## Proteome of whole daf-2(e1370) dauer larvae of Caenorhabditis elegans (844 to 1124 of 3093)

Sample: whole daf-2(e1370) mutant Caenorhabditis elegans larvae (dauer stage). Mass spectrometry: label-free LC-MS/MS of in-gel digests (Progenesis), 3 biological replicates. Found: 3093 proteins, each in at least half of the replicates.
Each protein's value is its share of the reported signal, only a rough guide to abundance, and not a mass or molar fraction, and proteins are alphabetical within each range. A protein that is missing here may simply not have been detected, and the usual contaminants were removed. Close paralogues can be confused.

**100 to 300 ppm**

| Gene | Protein |
| --- | --- |
| apa-2 | AdaPtin, Alpha chain (Clathrin associated complex) |
| CELE_F42C5.9 | PH domain-containing protein |
| CELE_H34C03.2 | Ubiquitin carboxyl-terminal hydrolase |
| CELE_Y48G8AL.5 | tRNA (cytosine(34)-C(5))-methyltransferase |
| CELE_Y82E9BR.14 | Uncharacterized protein |
| chch-3 | MICOS complex subunit MIC19 |
| cpi-1 | Cystatin cpi-1 |
| ctc-2 | Cytochrome c oxidase subunit 2 |
| dif-1 | Protein dif-1 |
| egl-30 | Guanine nucleotide-binding protein subunit alpha |
| gmps-1 | Probable GMP synthase [glutamine-hydrolyzing] |
| him-4 | High Incidence of Males (Increased X chromosome loss) |
| iff-1 | Eukaryotic translation initiation factor 5A |
| imb-1 | IMportin Beta family |
| lin-40 | DIOX_N domain-containing protein |
| mlc-2 | Myosin regulatory light chain 2 |
| mlp-1 | MLP/CRP family (Muscle LIM Protein/Cysteine-rich Protein) |
| nduf-5 | NADH Ubiquinone oxidoreductase Fe-S protein |
| pah-1 | Phenylalanine-4-hydroxylase |
| rpn-13 | Proteasomal ubiquitin receptor ADRM1 homolog |
| T03F6.3 | Glucosamine-6-phosphate deaminase |
| tfg-1 | Protein tfg-1 |
| ubc-13 | Ubiquitin-conjugating enzyme E2 13 |
| ufd-3 | Ubiquitin fusion degradation protein 3 homolog |
| unc-44 | AO66 ankyrin |

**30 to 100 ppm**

| Symbol | Description |
| --- | --- |
| aak-2 | 5'-AMP-activated protein kinase catalytic subunit alpha-2 |
| abcf-1 | ABC transporter, class F |
| abcf-2 | ABC transporter, class F |
| abhd-11.2 | ABHydrolase Domain containing homolog |
| acdh-9 | Acyl CoA DeHydrogenase |
| acox-3 | Acyl-coenzyme A oxidase acox-3 |
| acs-14 | Fatty Acid CoA Synthetase family |
| alg-1 | Protein argonaute |
| alh-5 | Aldehyde dehydrogenase |
| aman-1 | Alpha-mannosidase |
| apg-1 | AdaPtin, Gamma chain (Clathrin associated complex) |
| apy-1 | Apyrase apy-1 |
| art-1 | Probable very-long-chain enoyl-CoA reductase art-1 |
| arx-1 | Actin-related protein 3 |
| arx-2 | Actin-related protein 2 |
| arx-4 | Probable actin-related protein 2/3 complex subunit 2 |
| asb-1 | ATP synthase F(0) complex subunit B1, mitochondrial |
| asg-1 | Probable ATP synthase subunit g 1, mitochondrial |
| asna-1 | ATPase asna-1 |
| asp-9 | ASpartyl Protease |
| ath-1 | Acyl protein THioesterase family |
| atx-2 | Ataxin-2 homolog |
| B0238.1 | Carboxylic ester hydrolase |
| bicd-1 | Protein bicaudal D homolog |
| C01B10.3 | Endonuclease/exonuclease/phosphatase family protein |
| C05C10.3 | Probable succinyl-CoA:3-ketoacid coenzyme A transferase, mitochondrial |
| C06G3.5 | adenosine deaminase |
| C11D2.7 | PUA domain-containing protein |
| C14B9.2 | Probable protein disulfide-isomerase A4 |
| C14H10.3 | Pyridoxal-dependent decarboxylase domain-containing protein 1 |
| C15H9.9 | Protein sleepless |
| C25H3.9 | NADH dehydrogenase [ubiquinone] 1 beta subcomplex subunit 5, mitochondrial |
| C27H6.8 | MYG1 protein C27H6.8 |
| C29F7.3 | UMP-CMP kinase 1 |
| C34B2.8 | NADH dehydrogenase [ubiquinone] 1 alpha subcomplex subunit 13 |
| C34C12.8 | GrpE protein homolog, mitochondrial |
| C34E7.4 | GM2 Activator Protein family member |
| C51E3.9 | Methyltransf_11 domain-containing protein |
| cah-3 | Putative carbonic anhydrase 3 |
| cap-2 | F-actin-capping protein subunit beta |
| cbl-1 | Cystathionine Beta Lyase |
| ccar-1 | CCAR1 homolog |
| cchl-1 | Probable holocytochrome-c-type synthase |
| cdr-2 | CaDmium Responsive |
| cdr-4 | CaDmium Responsive |
| cdr-6 | CaDmium Responsive |
| CELE_D1022.4 | Dienelactone hydrolase domain-containing protein |
| CELE_D1086.3 | T20D4.11-like domain-containing protein |
| CELE_D2092.4 | Thioredoxin domain-containing protein |
| CELE_E04F6.8 | Cuticle protein |
| CELE_F20D1.3 | Protein Skeletor |
| CELE_F26E4.6 | Cytochrome c oxidase polypeptide VIIc |
| CELE_F29C4.2 | Mitochondrial cytochrome c oxidase subunit VIc/VIIs domain-containing protein |
| CELE_F32A11.1 | Mitochondrial import inner membrane translocase subunit Tim21 |
| CELE_F33H2.6 | Regulator of microtubule dynamics protein 1 |
| CELE_F39H2.3 | Aminomethyltransferase folate-binding domain-containing protein |
| CELE_F42A10.5 | Protein CDV3 homolog |
| CELE_F42H10.3 | LIM and SH3 domain protein F42H10.3 |
| CELE_F52A8.5 | Glycine cleavage system H protein |
| CELE_F52E4.5 | Fucose-specific lectin |
| CELE_F53F1.2 | NADP-dependent oxidoreductase domain-containing protein |
| CELE_F56A8.3 | Disease resistance R13L4/SHOC-2-like LRR domain-containing protein |
| CELE_K02F3.9 | DUF148 domain-containing protein |
| CELE_K07C5.2 | NADP-dependent oxidoreductase domain-containing protein |
| CELE_K08D12.3 | CCHC-type domain-containing protein |
| CELE_M57.2 | Geranylgeranyl transferase type-2 subunit alpha |
| CELE_M60.4 | MARVEL domain-containing protein |
| CELE_R04B5.6 | Sorbitol dehydrogenase |
| CELE_R05A10.1 | Uncharacterized protein |
| CELE_R05H5.3 | protein-disulfide reductase |
| CELE_R09B3.3 | RRM domain-containing protein |
| CELE_T02D1.8 | DUF4440 domain-containing protein |
| CELE_T08A11.2 | Splicing factor 3B subunit 1 domain-containing protein |
| CELE_T13F3.6 | T20D4.11-like domain-containing protein |
| CELE_T23E7.2 | Fibronectin type-III domain-containing protein |
| CELE_T24B8.3 | Prothymosin alpha |
| CELE_T24H7.2 | Hypoxia up-regulated protein 1 |
| CELE_T25B9.1 | Aminotransferase class I/classII large domain-containing protein |
| CELE_T27E9.2 | Cytochrome b-c1 complex subunit 6 |
| CELE_Y105C5A.8 | DUF19 domain-containing protein |
| CELE_Y116A8C.27 | ATP synthase mitochondrial F1 complex assembly factor 2 |
| CELE_Y38F2AR.12 | 5-oxoprolinase |
| CELE_Y48C3A.3 | Failed axon connections homolog |
| CELE_Y51H1A.3 | NADH dehydrogenase [ubiquinone] 1 beta subcomplex subunit 8, mitochondrial |
| CELE_Y53H1B.2 | Slit-like 3 protein |
| CELE_Y54F10AR.1 | Phosphatidylinositol transfer protein N-terminal domain-containing protein |
| CELE_Y55F3BR.6 | SHSP domain-containing protein |
| CELE_Y57A10A.26 | GST N-terminal domain-containing protein |
| CELE_Y59A8B.10 | K Homology domain-containing protein |
| CELE_Y60A3A.9 | GOLD domain-containing protein |
| CELE_Y63D3A.7 | NADH dehydrogenase [ubiquinone] 1 alpha subcomplex subunit 2 |
| CELE_Y71G12B.10 | hydroxymethylglutaryl-CoA lyase |
| CELE_Y94H6A.10 | Ulp1 protease family, C-terminal catalytic domain containing protein |
| CELE_ZK1307.8 | Glucosidase 2 subunit beta |
| CELE_ZK1320.9 | Acetyl-CoA hydrolase |
| CELE_ZK418.9 | K Homology domain-containing protein |
| cgh-1 | ATP-dependent RNA helicase cgh-1 |
| cisd-1 | CDGSH Iron Sulfur Domain protein homolog |
| clp-4 | Calpain clp-4 |
| cor-1 | Coronin-like protein cor-1 |
| cpn-1 | CPN-1 |
| cpn-4 | Calponin-homology (CH) domain-containing protein |
| ctl-3 | Catalase |
| cyn-6 | Peptidyl-prolyl cis-trans isomerase 6 |
| cytb-5.1 | YTochrome B |
| dbn-1 | DreBriN 1/DreBriN-like (Where Drebrin is from Developmentally REgulated BRaIN protein) family homolog |
| dbt-1 | Lipoamide acyltransferase component of branched-chain alpha-keto acid dehydrogenase complex, mitochondrial |
| ddp-1 | Mitochondrial import inner membrane translocase subunit Tim8 |
| decr-1.1 | Uncharacterized oxidoreductase F53C11.3 |
| dhrs-4 | Dehydrogenase/reductase SDR family member 4 |
| did-2 | Doa4-Independent Degradation, homologous to yeast Did2 |
| djr-1.2 | Glutathione-independent glyoxalase DJR-1.2 |
| dnj-29 | DNaJ domain (Prokaryotic heat shock protein) |
| dpf-3 | Dipeptidyl Peptidase Four (IV) family |
| ebp-2 | Microtubule End Binding Protein |
| ech-2 | Enoyl-CoA Hydratase |
| eftu-2 | Elongation Factor TU family |
| eif-1 | Eukaryotic Initiation Factor |
| eif-3.F | Eukaryotic translation initiation factor 3 subunit F |
| eif-3.H | Eukaryotic translation initiation factor 3 subunit H |
| eif-3.I | Eukaryotic translation initiation factor 3 subunit I |
| eif-3.j | Eukaryotic Initiation Factor |
| elc-1 | ELongin C |
| elo-6 | Long chain fatty acid elongase 6 |
| erp-44.2 | Endoplasmic reticulum resident protein 44.2 |
| F09E5.8 | Pyridoxal phosphate homeostasis protein |
| F13B12.4 | Putative pyridoxal-phosphate dependent protein F13B12.4 |
| F14E5.2 | Golgi apparatus protein 1 homolog |
| F52B11.2 | Probable phosphomannomutase |
| F54D5.7 | Probable glutaryl-CoA dehydrogenase, mitochondrial |
| F58H1.3 | Enolase-phosphatase E1 |
| far-5 | Fatty Acid/Retinol binding protein |
| frm-1 | FERM domain (Protein4.1-ezrin-radixin-moesin) family |
| gas-1 | Probable NADH dehydrogenase [ubiquinone] iron-sulfur protein 2, mitochondrial |
| gcp-2.1 | Glutamate carboxypeptidase 2 homolog |
| gcs-1 | Glutamate--cysteine ligase |
| ger-1 | GDP-L-fucose synthase |
| glod-4 | Glyoxalase 1 |
| glrx-5 | Glutaredoxin |
| gpd-4 | Glyceraldehyde-3-phosphate dehydrogenase 4 |
| grd-10 | GRounDhog (Hedgehog-like family) |
| grd-4 | GRounDhog (Hedgehog-like family) |
| grd-5 | GRounDhog (Hedgehog-like family) |
| grl-20 | GRound-Like (Grd related) |
| gss-1 | Glutathione synthetase |
| gst-13 | Glutathione S-Transferase |
| gst-26 | Glutathione S-Transferase |
| gstk-2 | Glutathione s-transferase kappa 2 |
| guk-1 | GUanylate Kinase |
| gyf-1 | GYF domain-containing protein gyf-1 |
| gyg-1 | Glycogenin-1 |
| hex-1 | Beta-hexosaminidase A |
| hil-1 | Histone H1.X |
| hint-1 | Histidine triad nucleotide-binding protein 1 |
| hipr-1 | Huntington interacting protein related 1 |
| his-57 | Histone H2A |
| hpo-19 | NADH-cytochrome b5 reductase |
| hsp-12.6 | Heat Shock Protein |
| hsp-25 | Heat Shock Protein |
| hsp-75 | Heat Shock Protein |
| ifb-2 | Intermediate Filament, B |
| ile-2 | Intracellular LEctin |
| kin-1 | cAMP-dependent protein kinase catalytic subunit |
| klc-2 | Kinesin light chain |
| larp-1 | La-related protein 1 |
| lcmt-1 | Leucine carboxyl methyltransferase 1 |
| lec-8 | Probable galaptin lec-8 |
| let-711 | CCR4-NOT transcription complex subunit let-711 |
| letm-1 | LETM1 (Leucine zipper, EF-hand, TransMembrane mitochondrial protein) homolog |
| lonp-1/top-3A | Lon protease homolog, mitochondrial |
| lpd-5 | LiPid Depleted |
| lpd-9 | LiPid Depleted |
| mbf-1 | MBF (Multiprotein bridging factor) transcriptional coactivator |
| mca-3 | Calcium-transporting ATPase |
| mma-1 | Leucine-rich PPR motif-containing protein, mitochondrial |
| mtss-1 | Single-stranded DNA-binding protein, mitochondrial |
| nas-10 | Zinc metalloproteinase nas-10 |
| ncbp-1 | Nuclear cap-binding protein subunit 1 |
| ndub-2 | Probable NADH dehydrogenase [ubiquinone] 1 beta subcomplex subunit 2, mitochondrial |
| ndub-7 | NADH dehydrogenase [ubiquinone] 1 beta subcomplex subunit 7 |
| ndx-4 | Bis(5'-nucleosyl)-tetraphosphatase [asymmetrical] |
| nkat-3 | Nematode Kynurenine AminoTransferase |
| nlt-1 | Non-specific lipid-transfer protein-like 1 |
| npp-20 | Protein SEC13 homolog |
| npp-21 | Nuclear Pore complex Protein |
| nud-1 | Aspergillus NUclear Division related |
| nuo-6 | NADH Ubiquinone Oxidoreductase |
| ogdh-2 | Probable 2-oxoadipate dehydrogenase complex component E1 homolog |
| ostb-1 | Dolichyl-diphosphooligosaccharide--protein glycosyltransferase 48 kDa subunit |
| oxy-5 | Uncharacterized protein |
| pcn-1 | Proliferating cell nuclear antigen |
| pfd-2 | Prefoldin subunit 2 |
| pfd-5 | Probable prefoldin subunit 5 |
| plc-4 | Phosphoinositide phospholipase C |
| pod-2 | Acetyl-CoA carboxylase |
| ppm-2 | Probable protein phosphatase 2C T23F11.1 |
| ppw-2 | Piwi-like protein |
| prdh-1 | Proline dehydrogenase 1, mitochondrial |
| rab-6.2 | Ras-related protein rab-6.2 |
| ran-2 | Ran GTPase-activating protein 2 |
| ran-3 | Regulator of chromosome condensation |
| rop-1 | RNA-binding protein RO60 |
| rpl-28 | Large ribosomal subunit protein eL28 |
| rpn-10 | 26S proteasome non-ATPase regulatory subunit 4 |
| rps-30 | Ribosomal Protein, Small subunit |
| rsp-3 | Probable splicing factor, arginine/serine-rich 3 |
| rsr-2 | SRRM2 protein homolog rsr-2 |
| sds-22 | Protein phosphatase 1 regulatory subunit SDS22 homolog |
| skr-3 | Skp1-related protein |
| smo-1 | Small ubiquitin-related modifier |
| snr-4 | Probable small nuclear ribonucleoprotein Sm D2 |
| snr-6 | Probable small nuclear ribonucleoprotein E |
| snx-3 | Sorting NeXin |
| spcs-3 | Signal peptidase complex subunit 3 |
| spg-7 | AFG3-like protein spg-7 |
| srap-1 | Serine Rich Adhesion Protein-like |
| srpa-68 | Signal recognition particle subunit SRP68 |
| srrt-1 | Serrate RNA effector molecule homolog |
| stdh-1 | Putative steroid dehydrogenase 1 |
| stt-3 | Dolichyl-diphosphooligosaccharide--protein glycosyltransferase subunit stt-3 |
| swsn-1 | SWI/SNF nucleosome remodeling complex component |
| T20B12.7 | Anamorsin homolog |
| tag-147 | BTB domain-containing protein |
| tag-196 | Cathepsin F |
| tba-7 | TuBulin, Alpha |
| tbca-1 | TuBulin folding Cofactor A homolog |
| teg-4 | Tumorous Enhancer of Glp-1(Gf) |
| tiar-1 | TIA-1/TIAL RNA binding protein homolog |
| tin-13 | Mitochondrial import inner membrane translocase subunit tim-13 |
| tli-1 | ToLlIp homolog |
| tln-1 | FERM domain-containing protein |
| toe-1 | HEAT repeat-containing protein 1 homolog |
| tomm-22 | Mitochondrial import receptor subunit TOM22 homolog |
| tsfm-1 | Elongation factor Ts, mitochondrial |
| ttr-19 | TransThyretin-Related family domain |
| ttr-47 | TransThyretin-Related family domain |
| ttr-51 | TransThyretin-Related family domain |
| txl-1 | ThioredoXin-Like |
| uaf-1 | U2AF splicing factor |
| ubc-9 | SUMO-conjugating enzyme UBC9 |
| ubh-1 | Ubiquitin carboxyl-terminal hydrolase |
| ubh-4 | Ubiquitin carboxyl-terminal hydrolase ubh-4 |
| ucr-11 | Ubiquinol-Cytochrome c oxidoReductase complex |
| ufd-2 | Ubiquitin conjugation factor E4 ufd-2 |
| ufm-1 | Ubiquitin-fold modifier 1 |
| ugt-62 | UDP-glucuronosyltransferase |
| unc-45 | UNC-45 |
| upp-1 | Uridine and thymidine phosphorylase |
| vab-10 | Spectrin beta chain |
| vem-1 | Protein vem-1 |
| vha-16 | Vacuolar H ATPase |
| vps-4 | Related to yeast Vacuolar Protein Sorting factor |
| wah-1 | Worm AIF (Apoptosis inducing factor) Homolog |
| wars-1 | Tryptophanyl(W) Amino-acyl tRNA Synthetase |
| yop-1 | Receptor expression-enhancing protein |
| ZK632.4 | Probable mannose-6-phosphate isomerase |